**Polyadenylate-binding protein-interacting protein 2B (Paip2b) in Mus musculus [Q91W45]**

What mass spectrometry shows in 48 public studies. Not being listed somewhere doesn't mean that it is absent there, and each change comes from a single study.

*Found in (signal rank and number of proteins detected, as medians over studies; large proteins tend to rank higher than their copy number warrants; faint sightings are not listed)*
- full-grown oocytes — #630 of 2200 (1 study)
- MII oocytes — #1200 of 5200 (3 studies, 1000 to 1700)
- pancreatic cancer cells — #2000 of 7100 (1 study)
- pancreatic epithelial cells — #1700 of 5400 (1 study)
- 1-cell embryo — #1200 of 2500 (1 study)
- oocytes — #1600 of 3600 (4 studies, 860 to 3400)
- 4-cell embryo — #1600 of 3600 (2 studies, 1400 to 1800)
- morula — #1800 of 4300 (2 studies, 1300 to 2300)
- T cells — #2500 of 7400 (1 study)
- 2-cell embryo — #1500 of 2200 (1 study)
- oocytes and preimplantation embryos — #1700 of 2600 (1 study)
- Hepa 1-6 cells — #3100 of 7800 (1 study)
- embryonic stem cells — #2700 of 5600 (5 studies, 770 to 4400)
- neocortex — #2600 of 5100 (1 study)
- blastocyst — #2600 of 4400 (3 studies, 770 to 3300)
- Ba/F3 cells — #3000 of 5700 (1 study)
- submandibular gland — #2500 of 3900 (1 study)
- liver — #3900 of 8600 (2 studies, 2300 to 5600)
- Paneth cells — #3000 of 4600 (1 study)
- Paneth cells (Mus musculus with Salmonella enterica) — #3000 of 4600 (1 study)
- neural progenitor cells — #3500 of 6300 (1 study)
- lung — #4400 of 9700 (1 study)
- embryonic fibroblasts — #3700 of 6200 (2 studies, 2700 to 4800)
- Th2 cells — #4300 of 7200 (1 study)
- pancreas — #4700 of 7400 (2 studies, 4300 to 5000)
- brain — #5000 of 8500 (4 studies, 4000 to 6200)
- spermatocytes — #4700 of 7000 (1 study)
- embryo head — #4900 of 7400 (1 study)
- IMG microglial cells — #5400 of 8100 (1 study)
- colon — #5800 of 8700 (2 studies, 5100 to 6400)
- thalamus — #6000 of 8800 (1 study)
- kidney — #6600 of 11000 (1 study)
- striatum — #6100 of 8800 (1 study)

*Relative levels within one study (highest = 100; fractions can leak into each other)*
- late 1-cell embryo 100, MII oocytes 73, 4-cell embryo 62, late 2-cell embryo 55, down to blastocyst 33

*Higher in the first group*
- activated vs naive, in primary B cells from mouse lymph nodes: quantified only in Activated control (n=3)
- 48 h vs 0 h, in mouse embryonic stem cell-derived gastruloids: quantified only in 48 h (n=3)
- 72 h vs 0 h, in mouse embryonic stem cell-derived gastruloids: quantified only in 72 h (n=3)
- 120 h vs 0 h, in mouse embryonic stem cell-derived gastruloids: quantified only in 120 h (n=3)
- postnatal day 5 vs day 2, in oocytes isolated from mouse ovaries: 9.4-fold (n=6)
- round spermatids vs late diplotene spermatocytes, in sorted male germ cells from mouse testis: 2.4-fold (n=3)

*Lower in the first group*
- blastocyst vs full-grown oocyte, in blastocysts from C57BL/6J female x PWK/PhJ male mice, cultured in vitro from 8-cell embryos vs full-grown oocytes of C57BL/6J female mice: 4-fold (n=2)
- NMDA-induced chemical LTD vs untreated, in primary cortical neurons cultured from E16.5 C57BL/6 mouse embryos: 1.4-fold (n=4)
- Lonp1 siRNA knockdown vs non-targeting siRNA, both in Clpp knockout cells, in immortalized mouse embryonic fibroblasts: quantified only in CLPP KO (n=3)
- late 2-cell embryo vs late 1-cell embryo, in mouse oocytes and preimplantation embryos: 1.7-fold (n=3)
- cerulein-induced acute pancreatitis vs sham, in pancreas of mice: 1.8-fold (n=6)
- 24 h 2D culture of primary hepatocytes vs whole liver, in primary hepatocytes isolated from liver of adult male C57BL/6NTac mice and 2D-cultured vs liver of adult male C57BL/6NTac mice: quantified only in Liver (n=8)
- early diplotene vs late pachytene spermatocytes, in sorted male germ cells from mouse testis: 4.8-fold (n=3)

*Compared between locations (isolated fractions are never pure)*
- exosomes vs parental cell lysate, in Mus musculus T-cell blasts: 9-fold higher (n=3)

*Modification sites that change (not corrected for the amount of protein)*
- S23 phosphorylation (Q91W45): etoposide (0.5 µM, 4 h) vs untreated, in mouse embryonic stem cells grown in SILAC medium: 2.9-fold lower (n=2)